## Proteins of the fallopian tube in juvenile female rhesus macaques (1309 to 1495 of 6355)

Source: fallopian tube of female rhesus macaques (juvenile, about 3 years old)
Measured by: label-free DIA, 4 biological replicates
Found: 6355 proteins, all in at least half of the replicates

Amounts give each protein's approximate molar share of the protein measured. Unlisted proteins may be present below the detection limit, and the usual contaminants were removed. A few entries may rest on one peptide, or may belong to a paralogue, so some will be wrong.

EGK_02056 (Saccharopine dehydrogenase-like oxidoreductase): 47 ppm; IDH3G (Isocitrate dehydrogenase [NAD] subunit, mitochondrial): 47 ppm; F7GJF0: 47 ppm; G7NSK0: 47 ppm; MESD (LRP chaperone MESD): 47 ppm; SUPT16H (FACT complex subunit): 47 ppm; A0A1D5QU61: 47 ppm, found in 3 of 4; A0A1D5QG28: 47 ppm; EGK_17166 (Clathrin light chain): 47 ppm; SSH3 (protein-serine/threonine phosphatase): 47 ppm; H9H2M7: 47 ppm; SLC44A2 (Choline transporter-like protein): 47 ppm; F7FBU3: 47 ppm; FAM98B (Family with sequence similarity 98 member B): 47 ppm; PPIL1 (Peptidyl-prolyl cis-trans isomerase): 47 ppm; VPS25 (Vacuolar protein-sorting-associated protein 25): 46 ppm; ITGA5 (Integrin alpha-5): 46 ppm; NDUFA10 (NADH dehydrogenase [ubiquinone] 1 alpha subcomplex subunit 10, mitochondrial): 46 ppm.
SNX1 (Sorting nexin-1): 46 ppm; PHGDH (D-3-phosphoglycerate dehydrogenase): 46 ppm; RAP1A (small monomeric GTPase): 46 ppm; CCDC6 (Coiled-coil domain containing 6): 46 ppm; PSMD2 (26S proteasome non-ATPase regulatory subunit 2): 46 ppm; A0A1D5QJ12: 46 ppm; EGK_05571 (U5 small nuclear ribonucleoprotein 200 kDa helicase): 46 ppm; EGK_07118 (Thymocyte nuclear protein 1): 46 ppm; A0A1D5Q3N7: 46 ppm; EGK_20021 (ADP-ribosylation factor-like protein 3): 46 ppm; ANK2 (Ankyrin 2): 46 ppm; ITPA (Inosine triphosphate pyrophosphatase): 46 ppm; SQOR (Sulfide:quinone oxidoreductase, mitochondrial): 46 ppm; FAH (Fumarylacetoacetase): 45 ppm; SCLY (Selenocysteine lyase): 45 ppm; F7GKI2: 45 ppm; A0A1D5Q7N3: 45 ppm; LRPPRC (Leucine-rich PPR motif-containing protein, mitochondrial): 45 ppm.
TFG (Protein TFG isoform 1): 45 ppm; A0A1D5QG24: 45 ppm; MRI1 (Methylthioribose-1-phosphate isomerase): 45 ppm; F6TZC2: 45 ppm; ASRGL1 (Isoaspartyl peptidase/L-asparaginase): 45 ppm; EWSR1 (RNA-binding protein EWS): 45 ppm; EGK_04990 (Protein phosphatase 1 regulatory subunit 7): 45 ppm; ENSA (Alpha-endosulfine): 45 ppm; OMA1 (Tumor-associated calcium signal transducer 2): 45 ppm; HSD17B4 (Peroxisomal multifunctional enzyme type 2): 45 ppm; A0A1D5QD61: 45 ppm; RAB3GAP2 (RAB3 GTPase activating non-catalytic protein subunit 2): 45 ppm; CFAP20 (Cilia and flagella associated protein 20): 45 ppm; CEP131 (Centrosomal protein 131): 45 ppm, found in 2 of 4; CYB5A (Cytochrome b5): 44 ppm; F1D882 (Anti-quaternary epitope monoclonal antibody heavy chain): 44 ppm; F6S2N2: 44 ppm; PPP2R2A (Serine/threonine-protein phosphatase 2A 55 kDa regulatory subunit B): 44 ppm.
EIF3I (Eukaryotic translation initiation factor 3 subunit I): 44 ppm; A0A1D5Q3S8: 44 ppm; RTN3 (Reticulon): 44 ppm; PSMB9 (Proteasome subunit beta): 44 ppm; MLEC (Malectin): 44 ppm; MCTS1 (Malignant T-cell-amplified sequence): 44 ppm; A0A1D5QTK4: 44 ppm; F6XY31: 44 ppm; CRKL (Crk-like protein): 44 ppm; A0A1D5RCM4: 44 ppm; EGK_10515 (Tubulin-folding cofactor B): 44 ppm; A0A1D5REJ0: 44 ppm; CYFIP1 (Cytoplasmic FMR1-interacting protein 1 isoform a): 44 ppm; HK2 (Hexokinase-2): 44 ppm; KIF5B (Kinesin-like protein): 44 ppm; EML2 (Echinoderm microtubule-associated protein-like 2 isoform 1): 44 ppm; GNG5 (Guanine nucleotide-binding protein subunit gamma): 44 ppm; F7AX91: 44 ppm.
A0A1D5QKD3: 44 ppm; EHD4 (EH domain containing 4): 44 ppm; EGK_01892 (Torsin-1A-interacting protein 1): 44 ppm; A0A1D5Q622: 43 ppm; HAAO (3-hydroxyanthranilate 3,4-dioxygenase): 43 ppm; NAGA (Alpha-galactosidase): 43 ppm; A0A1D5RJN2: 43 ppm; INTS7 (Integrator complex subunit 7): 43 ppm; LOC706480 (Nucleosome assembly protein 1-like 1): 43 ppm; EGK_09507 (AFG3-like protein 2): 43 ppm; RANBP1 (Ran-specific GTPase-activating protein): 43 ppm; F7HPF0: 43 ppm; VTN (Vitronectin): 43 ppm; EGK_16310 (Tubulin beta chain): 43 ppm, found in 3 of 4; EIF3B (Eukaryotic translation initiation factor 3 subunit B): 43 ppm; EGK_19765 (small monomeric GTPase): 43 ppm; PAK1 (non-specific serine/threonine protein kinase): 43 ppm; EXOC6 (Exocyst complex component): 42 ppm, found in 3 of 4.
SIRPA (Tyrosine-protein phosphatase non-receptor type substrate 1): 42 ppm; CPXM2 (Inactive carboxypeptidase-like protein X2): 42 ppm; A0A1D5RAG9: 42 ppm; EGK_17531 (Disintegrin and metalloproteinase domain-containing protein 10): 42 ppm; A0A1D5QMF5: 42 ppm; SURF4 (Surfeit locus protein 4): 42 ppm; PCNP (PEST proteolytic signal-containing nuclear protein): 42 ppm; A0A1D5Q182: 42 ppm; GYG1 (glycogenin glucosyltransferase): 42 ppm; STMN2 (Stathmin): 42 ppm; A0A1D5Q3F3: 42 ppm; F6YUN7: 42 ppm; A0A1D5QG35: 42 ppm; A0A1D5R8E2: 42 ppm; EGK_01687 (40S ribosomal protein S25): 42 ppm; F6PU89: 42 ppm; A0A1D5QCM6: 42 ppm; HINT2 (Histidine triad nucleotide binding protein 2): 41 ppm.
PPP3CA (Serine/threonine-protein phosphatase): 41 ppm; KANK1 (KN motif and ankyrin repeat domains 1): 41 ppm; DGKA (Diacylglycerol kinase): 41 ppm; A0A1D5QQW2: 41 ppm; TPP2 (Tripeptidyl-peptidase 2): 41 ppm; SHMT2 (Serine hydroxymethyltransferase): 41 ppm; FARSA (Phenylalanine--tRNA ligase alpha subunit): 41 ppm; NDUFA11 (NADH dehydrogenase [ubiquinone] 1 alpha subcomplex subunit 11): 41 ppm; LOC711061 (Alcohol dehydrogenase 1B (class I), beta polypeptide): 41 ppm; DNAJB1 (DnaJ heat shock protein family (Hsp40) member B1): 41 ppm; CMAS (N-acylneuraminate cytidylyltransferase): 41 ppm; LRRCC1 (Leucine-rich repeat and coiled-coil domain-containing protein 1): 41 ppm, found in 2 of 4; A0A1D5Q7D1: 41 ppm; C9 (Complement component C9): 41 ppm; LUC7L2 (RNA-binding protein Luc7-like): 41 ppm; THTPA (Thiamine-triphosphatase): 41 ppm; BCAT2 (Branched-chain-amino-acid aminotransferase): 41 ppm; TMOD3 (Tropomodulin-3): 41 ppm.
SRRM2 (Serine/arginine repetitive matrix 2): 40 ppm; NADK2 (NAD kinase 2, mitochondrial): 40 ppm; TIMM9 (Mitochondrial import inner membrane translocase subunit): 40 ppm; AARS1 (Alanine--tRNA ligase): 40 ppm; F7BZB2: 40 ppm; LTBP2 (Latent-transforming growth factor beta-binding protein 2): 40 ppm; A0A1D5Q187: 40 ppm; A0A1D5Q9I3: 40 ppm; ASAH1 (Acid ceramidase): 40 ppm; HPRT1 (Hypoxanthine phosphoribosyltransferase): 40 ppm; ACTL6A (Actin-like protein 6A): 40 ppm; A0A1D5RDY2: 40 ppm; HIBCH (3-hydroxyisobutyryl-CoA hydrolase): 40 ppm; A0A1D5R708: 40 ppm; F7GNZ9: 40 ppm; DENR (Density-regulated protein): 40 ppm; HNRNPDL (Heterogeneous nuclear ribonucleoprotein D-like): 40 ppm; POLR3C (DNA-directed RNA polymerase III subunit RPC3): 40 ppm.
RPLP1 (Large ribosomal subunit protein P1): 40 ppm; CHD1 (Chromodomain helicase DNA binding protein 1): 40 ppm, found in 2 of 4; SEC61B (Protein transport protein Sec61 subunit beta): 40 ppm; DNM1L (Dynamin-1-like protein): 39 ppm; GLRX3 (Glutaredoxin-3): 39 ppm; PDCD5 (Programmed cell death protein 5): 39 ppm; UBE2Z (Ubiquitin-conjugating enzyme E2 Z): 39 ppm; IARS2 (Isoleucine--tRNA ligase, mitochondrial): 39 ppm; EGK_02217 (Laminin subunit alpha-5): 39 ppm; TRIOBP (TRIO and F-actin binding protein): 39 ppm; A0A1D5R6B2: 39 ppm; ITGA9 (Integrin alpha-9): 39 ppm; ACIN1 (Apoptotic chromatin condensation inducer in the nucleus): 39 ppm; F7GXK2: 39 ppm; ENAH (Protein enabled homolog): 39 ppm; FXR1 (RNA-binding protein FXR1): 39 ppm; F7EJW4 (NADH dehydrogenase [ubiquinone] iron-sulfur protein 5): 39 ppm; CSDA (DNA-binding protein A isoform a): 39 ppm.
RAB13 (Ras-related protein Rab-13): 39 ppm; LZIC (Protein LZIC): 39 ppm; NDUFB4 (NADH dehydrogenase [ubiquinone] 1 beta subcomplex subunit 4): 39 ppm; PTCD2 (Pentatricopeptide repeat-containing protein 2, mitochondrial): 39 ppm; AP2M1 (AP-2 complex subunit mu): 39 ppm; ACOT4 (palmitoyl-CoA hydrolase): 39 ppm; SERPINB1 (Leukocyte elastase inhibitor): 39 ppm; ABHD11 (sn-1-specific diacylglycerol lipase ABHD11): 39 ppm; LOC706634 (glutathione transferase): 39 ppm; A0A1D5QEH5: 39 ppm; TPPP (Tubulin polymerization-promoting protein): 39 ppm; EGK_18009 (Protein arginine N-methyltransferase 5): 39 ppm; A0A1D5RFU5: 39 ppm; A0A1D5R5X7: 38 ppm; CMPK1 (UMP-CMP kinase): 38 ppm; A0A1D5QG31: 38 ppm; FLOT1 (Flotillin): 38 ppm; SYNGR2 (Synaptogyrin): 38 ppm.
GSTA4 (glutathione transferase): 38 ppm; SEC23A (Protein transport protein SEC23): 38 ppm; A0A1D5QY25: 38 ppm; EGK_04008 (CCHC-type domain-containing protein): 38 ppm; ALDH1B1 (aldehyde dehydrogenase (NAD(+))): 38 ppm; ACSS3 (Acyl-CoA synthetase short-chain family member 3, mitochondrial): 38 ppm; UBE2M (NEDD8-conjugating enzyme UBC12): 38 ppm.